# DnaJ homolog subfamily B member 12 (Dnajb12) in Mus musculus

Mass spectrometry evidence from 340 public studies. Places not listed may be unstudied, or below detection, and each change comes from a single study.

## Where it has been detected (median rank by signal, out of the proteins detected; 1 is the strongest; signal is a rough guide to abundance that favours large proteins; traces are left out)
NSC-34 cells  no. 650 of 6300 (1 study)
small intestine epithelium  no. 800 of 4900 (1 study)
Neuro-2a cells  no. 1000 of 5200 (4 studies, 810 to 2000)
hepatocytes  no. 1500 of 6600 (3 studies, 940 to 1800)
colon epithelium (Mus musculus with Citrobacter rodentium)  no. 1500 of 6300 (1 study)
B16 cells  no. 1700 of 5600 (1 study)
diaphragm  no. 1800 of 6100 (1 study)
corpus callosum  no. 1600 of 4500 (1 study)
macrophages  no. 1800 of 5500 (2 studies, 1300 to 2400)
E0771 cells  no. 1900 of 6000 (1 study)
RAW264.7 cells  no. 1900 of 5500 (2 studies, 210 to 3600)
spinal cord stem cell cultures  no. 1800 of 4900 (1 study)
primary hepatocytes  no. 1800 of 4900 (2 studies, 1400 to 2300)
intestine  no. 2300 of 7600 (3 studies, 1600 to 3500)
renal proximal tubule cells  no. 1200 of 2000 (1 study)
N9 microglia  no. 2300 of 6300 (1 study)
adipose tissue  no. 2300 of 6500 (1 study)
colon epithelial cells  no. 2400 of 6800 (3 studies, 1800 to 2800)
quadriceps muscle  no. 2000 of 4700 (2 studies, 1700 to 2300)
spinal cord neural stem cells  no. 2200 of 5400 (1 study)
podocytes  no. 2600 of 7400 (1 study)
mast cells  no. 2400 of 6600 (1 study)
skeletal muscle  no. 1900 of 3800 (9 studies, middle half 1900 to 2500)
intestinal epithelial cells  no. 2700 of 7300 (1 study)
mini-oocytes  no. 2500 of 6000 (1 study)
tibialis anterior muscle  no. 1700 of 2800 (1 study)
intestinal organoids  no. 2300 of 5300 (2 studies, 2200 to 2500)
glomeruli  no. 3200 of 9700 (1 study)
sperm  no. 2200 of 4600 (2 studies, 2000 to 2500)
full-grown oocytes  no. 2200 of 4200 (1 study)
cortical astrocytes  no. 2700 of 6500 (1 study)
gastrocnemius muscle  no. 2200 of 4100 (3 studies, 1800 to 2500)
liver  no. 2400 of 5300 (67 studies, middle half 2000 to 2900)
hepatoma cells  no. 3100 of 8600 (1 study)
spermatogonia  no. 2600 of 5900 (2 studies, 1800 to 3400)
KP-1 cells  no. 2000 of 3600 (1 study)
kidney tubules  no. 2700 of 6100 (2 studies, 2000 to 3400)
ML-1 cells  no. 2900 of 7000 (1 study)
frontal cortex  no. 2500 of 5400 (2 studies, 2000 to 3100)
GT1-7 cells  no. 2300 of 4200 (1 study)
retina  no. 2900 of 6500 (4 studies, 2200 to 4400)
muscle  no. 2100 of 3500 (1 study)
AML12 cells  no. 2700 of 5600 (2 studies, 1700 to 3700)
activated CD4+ T cells  no. 2500 of 4600 (2 studies, 2300 to 2600)
Hoxb8-derived macrophages  no. 2600 of 5100 (2 studies, 1800 to 3400)
forebrain excitatory neurons  no. 2500 of 4700 (1 study)
fibroblasts  no. 3300 of 7900 (1 study)
MIN6 cells  no. 3300 of 8300 (1 study)
pancreatic cancer cells  no. 3100 of 7100 (1 study)
KPK cells  no. 2200 of 3700 (1 study)
subcutaneous adipose tissue  no. 3500 of 8700 (1 study)
Paneth cells (Mus musculus with Salmonella enterica)  no. 2500 of 4600 (1 study)
embryonic fibroblasts  no. 3000 of 6500 (16 studies, middle half 2500 to 3500)
gastric epithelial cells  no. 2500 of 4400 (1 study)
glomerulus  no. 3000 of 6300 (3 studies, 2500 to 3800)
spermatocytes  no. 3200 of 7000 (1 study)
striatum  no. 3200 of 7200 (4 studies, 3100 to 4700)
prefrontal cortex  no. 2700 of 5100 (3 studies, 2500 to 2800)
visceral adipose tissue  no. 3600 of 8700 (1 study)
cortical neurons  no. 3100 of 6500 (4 studies, 2200 to 3700)
BV-2 cells  no. 3000 of 6200 (3 studies, 2900 to 3200)
tenocytes  no. 3000 of 6200 (1 study)
pancreatic cancer organoids  no. 2800 of 5100 (1 study)
small cell lung cancer cells  no. 2900 of 5700 (1 study)
splenic red pulp macrophages  no. 3100 of 6400 (1 study)
NIH-3T3 cells  no. 3200 of 6800 (3 studies, 2600 to 3600)
brain endothelial cells  no. 3100 of 6400 (2 studies, 1200 to 5000)
embryonic stem cells  no. 2800 of 5300 (20 studies, middle half 2400 to 3200)
primary myoblasts  no. 2800 of 5000 (2 studies, 2100 to 3400)
blastocyst  no. 2900 of 5200 (2 studies, 2200 to 3500)
Paneth cells  no. 2700 of 4600 (1 study)
microglia  no. 3300 of 6700 (4 studies, 2600 to 3900)
pancreas  no. 3500 of 7400 (2 studies, 3300 to 3600)
olfactory bulb  no. 2900 of 5200 (2 studies, 2500 to 3300)
dorsal root ganglion  no. 3600 of 7900 (3 studies, 1900 to 4300)
kidney  no. 3100 of 5900 (14 studies, middle half 2900 to 4200)
cultured microglia  no. 3400 of 7000 (1 study)
astrocytes  no. 3200 of 6200 (1 study)
IMG microglial cells  no. 3700 of 7700 (2 studies, 3100 to 4200)
stomach  no. 3700 of 7700 (3 studies, 3500 to 4900)
LLC cells  no. 3100 of 5500 (1 study)
γδT17 cells  no. 3300 of 6100 (1 study)
C2C12 cells  no. 3300 of 6100 (2 studies, 3300 to 3400)
J774A.1 cells  no. 3300 of 5900 (1 study)
muscle stem cells  no. 3600 of 6900 (1 study)
hematopoietic progenitor cells  no. 3500 of 6600 (1 study)
thalamus  no. 4100 of 8800 (1 study)
small intestine  no. 3400 of 6000 (2 studies, 3300 to 3500)
cerebral cortex  no. 3600 of 6800 (4 studies, 2400 to 4700)
bEnd.3 cells  no. 3300 of 5600 (1 study)
gastruloids  no. 3300 of 5500 (1 study)
bone marrow-derived macrophages  no. 3600 of 6300 (6 studies, 1800 to 4200)
neural retina  no. 3600 of 6200 (2 studies, 3100 to 4000)
morula  no. 3000 of 4300 (2 studies, 2200 to 3700)
brown adipose tissue  no. 3300 of 5300 (4 studies, 2800 to 3800)
MH22a cells  no. 3600 of 6300 (1 study)
LM3 cells  no. 3500 of 5800 (1 study)
anterior presomitic mesoderm  no. 4000 of 7500 (1 study)
naive CD4+ T cells  no. 3100 of 4500 (1 study)
lung adenocarcinoma cells  no. 3400 of 5500 (1 study)
brain  no. 3800 of 6900 (14 studies, middle half 3100 to 4200)
heart  no. 3000 of 4400 (5 studies, 2300 to 4100)
gonadal white adipocytes  no. 4000 of 7600 (1 study)
heart left ventricle  no. 3300 of 5000 (3 studies, 2900 to 3500)
primary neurons  no. 4400 of 9200 (1 study)
liver-recruited macrophages  no. 3100 of 4600 (1 study)
retinal progenitor cells  no. 3200 of 4700 (1 study)
round spermatids  no. 3900 of 7000 (1 study)
posterior presomitic mesoderm  no. 4000 of 7400 (1 study)
embryo  no. 3600 of 5700 (1 study)
left ventricle  no. 3300 of 4900 (2 studies)
right ventricle  no. 3400 of 5000 (2 studies, 3300 to 3400)
MEF cells  no. 3400 of 5100 (1 study)
somites  no. 4100 of 7500 (1 study)
midbrain  no. 3400 of 5100 (1 study)
colon  no. 4500 of 8800 (3 studies, 4300 to 5700)
paw skin  no. 4000 of 6900 (2 studies, 3900 to 4100)
MutuDC cells  no. 3900 of 6400 (1 study)
hippocampus  no. 3900 of 6500 (11 studies, middle half 2900 to 4500)
immortalized bone marrow-derived macrophages  no. 3600 of 5700 (2 studies, 3500 to 3800)
cytotoxic T cells  no. 3800 of 6300 (2 studies, 3500 to 4200)
forebrain  no. 4200 of 7600 (1 study)
cerebellum  no. 4000 of 6900 (3 studies, 3600 to 4500)
AML cells  no. 3600 of 5600 (1 study)
neural stem cells  no. 3900 of 6500 (2 studies, 2600 to 5300)
bone marrow inflammatory monocytes  no. 4000 of 6700 (1 study)
liver sinusoidal endothelial cells  no. 4000 of 6500 (1 study)
ileum  no. 3900 of 6100 (1 study)
head  no. 3800 of 5800 (1 study)
pancreatic islets  no. 4600 of 8400 (3 studies, 3200 to 4700)
CD8+ T cells  no. 4200 of 7100 (5 studies, 3300 to 5000)
CGR8 cells  no. 3900 of 6000 (1 study)
preosteoclasts  no. 3800 of 5600 (1 study)
cortex  no. 4200 of 6700 (1 study)
BMA3.1A7 cells  no. 3800 of 5500 (1 study)
spleen  no. 4700 of 8300 (5 studies, 3300 to 5100)
blood progenitor cells  no. 4700 of 8300 (1 study)
Th2 cells  no. 4400 of 7200 (2 studies, 4200 to 4600)
pluripotent stem cells  no. 4400 of 7000 (1 study)
sciatic nerve  no. 4500 of 7000 (3 studies, 3700 to 4500)
testis  no. 5200 of 9600 (2 studies, 4600 to 5900)
T cells  no. 4200 of 6100 (1 study)
bone marrow  no. 4200 of 6200 (1 study)
Th17 cells  no. 4200 of 6000 (1 study)
thoracic aorta  no. 4800 of 7900 (1 study)
hypothalamus  no. 4600 of 7100 (2 studies, 4300 to 4900)
gonadal adipose tissue  no. 4400 of 6400 (1 study)
CD4+ T cells  no. 4600 of 7100 (3 studies, 4600 to 5100)
lung  no. 4500 of 6600 (7 studies, 1800 to 5900)
hippocampal neurons  no. 4900 of 8000 (1 study)
ovary  no. 4900 of 7900 (1 study)
peritoneal macrophages  no. 4600 of 6800 (1 study)
Hepa 1-6 cells  no. 5000 of 7800 (1 study)
B16-F10 cells  no. 4800 of 7400 (1 study)
lymph node T cells  no. 4700 of 7000 (1 study)
B cells  no. 5100 of 7500 (1 study)
large intestine  no. 5000 of 7300 (1 study)
embryo head  no. 5200 of 7400 (1 study)
spinal cord macrophages  no. 5500 of 8400 (1 study)

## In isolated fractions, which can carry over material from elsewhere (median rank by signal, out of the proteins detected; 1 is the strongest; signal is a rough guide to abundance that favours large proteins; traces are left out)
brown adipocytes, mitochondria  no. 450 of 3200 (1 study)
intestine, integral membranes  no. 420 of 1900 (1 study)
brain, extracellular vesicles  no. 800 of 3700 (1 study)
bone marrow, membranes  no. 2100 of 8500 (1 study)

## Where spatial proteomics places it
endoplasmic reticulum and golgi apparatus  E14TG2a cells
endoplasmic reticulum  cortical neurons

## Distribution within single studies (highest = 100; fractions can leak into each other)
liver 100, kidney 84, brain 55
fractions of neural stem cells: nucleus 100, whole 70, cytosol 24
fractions of 4T1 cells: motile vesicles 100, blebbisomes 76, 2800 g pellet 23, large extracellular vesicles 13, down to small extracellular vesicles 3

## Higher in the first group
activated vs naive, in primary B cells from mouse lymph nodes: 4.4× (n=3)
LPS and IL-4 (24 h) vs naive, in CD19+ B cells sorted from lymph nodes of adult C57BL/6 mice: 2.8× (n=3)
anti-CD40 (40 h) vs naive, in B cells purified from lymph nodes of adult C57BL/6 mice: 3× (n=3)
anti-CD40 + IL-4 (40 h) vs naive, in B cells purified from lymph nodes of adult C57BL/6 mice: 4.1× (n=3)
anti-IgM (40 h) vs naive, in B cells purified from lymph nodes of adult C57BL/6 mice: 3.9× (n=3)
anti-IgM + anti-CD40 (40 h) vs naive, in B cells purified from lymph nodes of adult C57BL/6 mice: 4.2× (n=3); this study has 2 more such comparisons
sorafenib vs DMSO, in C2C12 mouse myotubes: 3× (n=3)
CD3/CD28 stimulation for 48 h vs not stimulated, Foxk1 knockout, in CD8+ T cells from wild-type mice: 1.7× (n=4)
48 h vs 0 h, in mouse embryonic stem cell-derived gastruloids: 1.9× (n=3)
72 h vs 0 h, in mouse embryonic stem cell-derived gastruloids: 1.8× (n=3)
120 h vs 0 h, in mouse embryonic stem cell-derived gastruloids: 1.6× (n=3)
DEN-induced tumor vs nontumor tissue of DEN-treated mice, in mitochondria isolated from liver of adult C3H/HeJ mice: 1.6× (n=9)
hepatocyte-specific Atg7 knockout vs control, in cytoplasmic fraction of livers from 3-month-old C57BL/6 mice: 2×
32 °C vs 37 °C, both in 350 mOsm/l medium, in quiescent primary lung fibroblasts from mice, grown to confluence in culture: 1.4× (n=2)
IL-4 and IL-33 vs untreated, in cultured primary mouse mast cells: 1.8× (n=4)
IgE, IL-4 and IL-33 vs untreated, in cultured primary mouse mast cells: 1.6× (n=4)
valinomycin with oleic acid vs valinomycin alone, in mouse NIH-3T3 fibroblasts: quantified only in Valinomycin + oleic acid (n=3)
beta-cell Vps41 knockout vs floxed control, in pancreatic islets of female mice: 1.7× (n=3)
ERK inhibitor (24 h) vs DMSO, in primary myoblasts isolated from mouse gastrocnemius muscle and expanded in culture: 1.7× (n=3)
NHWD870 (4 mg/kg, 3 weeks) vs untreated, in testis of six-week-old male C57 mice: 1.3× (n=3)

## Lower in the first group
DSS colitis day 80 vs healthy, in decellularized extracellular matrix of colon from mice: 2.6× (n=5)
day 3 vs day 0 of reprogramming, CYLD-deficient, in mouse embryonic fibroblasts and early iPSC colonies during reprogramming with Yamanaka factors: 1.7× (n=3)
COX10 knockout vs wild type, in gastrocnemius muscle of adult male mice: 1.8× (n=3)
Slc33a1 knockout with empty vector vs Slc33a1 cDNA add-back, in Slc33a1 knockout KPK mouse lung cancer cells: 1.7× (n=3)
postnatal day 15 vs day 10, in oocytes isolated from mouse ovaries: 1.6× (n=6)

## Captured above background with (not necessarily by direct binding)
TUBA4A pull-down vs GFP alone, in affinity pull-downs from cultured mouse cells: quantified only in TUBA4A bait (n=8)
ATG7(2) pull-down vs empty vector pull-down, in anti-FLAG pull-downs from Atg7 knockout mouse embryonic fibroblasts: 12× (n=3)

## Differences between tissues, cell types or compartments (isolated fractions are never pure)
MoVes vs small EVs, in extracellular vesicles from mouse 4T1 breast cancer cells: 35× higher (n=3)
MoVes vs large EVs, in extracellular vesicles from mouse 4T1 breast cancer cells: 6.7× higher (n=3)
brain capillary fraction vs whole brain lysate, in Mus musculus: 1.9× higher (n=4)
dorsal spinal cord vs dorsal root ganglia, in Mus musculus: 1.7× lower (n=6)
kidney vs brain, in Mus musculus: 1.5× higher (n=2)
liver vs brain, in Mus musculus: 1.8× higher (n=2)
lung vs liver, ZT7, in Mus musculus nuclear extract: 3.6× lower (n=3)
lung vs liver, ZT10, in Mus musculus nuclear extract: 4.1× lower (n=3)
nucleus vs cytosol, in mouse neural stem cells: 4.1× higher (n=4)